Title: TSPAN11, Tetraspanin-11, Homo sapiens

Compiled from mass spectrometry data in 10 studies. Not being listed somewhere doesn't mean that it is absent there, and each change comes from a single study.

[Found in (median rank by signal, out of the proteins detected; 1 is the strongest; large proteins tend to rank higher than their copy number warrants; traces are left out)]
- differentiated neural progenitor cells — rank 3100 of 5900 (1 study)
- Ewing sarcoma cells — rank 4000 of 7300 (1 study)
- iPSC-derived retinal pigment epithelium — rank 4300 of 7600 (1 study)

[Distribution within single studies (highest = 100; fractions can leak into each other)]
- BT-20 cells 100, HCC1143 cells 95, MDA-MB-157 cells 85, HCC38 cells 84, down to MCF7 cells 49

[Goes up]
- human Calu-3 lung adenocarcinoma cells | ancestral SARS-CoV-2 (3 days) vs not infected | 1.4-fold (n=3)
- human Calu-3 lung adenocarcinoma cells | ancestral SARS-CoV-2 (7 days) vs not infected | 2.1-fold (n=3)
- human MIA PaCa-2 pancreatic cancer cells | JPH203 plus MK-2206 vs JPH203 alone | 1.3-fold (n=3)

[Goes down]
- early-stage non-small cell lung cancer tumours | large cell carcinoma vs adenocarcinoma | 1.4-fold (n=22)
- human MOLM-14 acute myeloid leukemia cells | 100 nM crenolanib vs DMSO control | 1.7-fold (n=3)
- human MOLM-14 acute myeloid leukemia cells | crenolanib plus HPI-1 combination vs DMSO control | 1.5-fold (n=3)
- human induced pluripotent stem cell-derived retinal pigment epithelium monolayers | 12 h after enzymatic dissociation vs undissociated monolayer | 1.7-fold (n=3)

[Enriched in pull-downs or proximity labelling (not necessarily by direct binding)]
- streptavidin pull-downs from patient-derived glioblastoma culture U3017MG | surface-biotinylated capture vs control capture, hypoxia | quantified only in Surface hypoxia (n=3)
- streptavidin pull-downs from patient-derived glioblastoma culture U3017MG | endocytosed biotinylated capture vs control capture, hypoxia | quantified only in Endocytosed hypoxia (n=3)